## CL 78:13

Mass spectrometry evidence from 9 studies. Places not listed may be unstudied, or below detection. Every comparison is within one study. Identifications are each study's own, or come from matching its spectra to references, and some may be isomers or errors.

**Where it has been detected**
• skeletal muscle (Mus musculus)  2 studies
• kidney (Mus musculus)  2 studies
• sciatic nerve (Mus musculus)  2 studies
• heart (Mus musculus)  2 studies
• GSC 8-11 cells (Homo sapiens)  1 study
• brain (Mus musculus)  1 study
• retina (Mus musculus)  1 study
• blood plasma (Mus musculus)  1 study

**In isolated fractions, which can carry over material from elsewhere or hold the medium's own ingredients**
• gastrocnemius muscle, mitochondria (Rattus norvegicus)  1 study

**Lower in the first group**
• high fat diet vs control diet, in wild-type mice, in heart of 75-day-old mice: 2.1× (n=8)
• CHCHD10 S55L mutant vs wild type, both on control diet, in heart of 75-day-old mice: 2.5× (n=8)
• Fads2 knockout vs wild type, in skeletal muscle of 8-10 week old male C57BL/6J mice: 5× (n=3)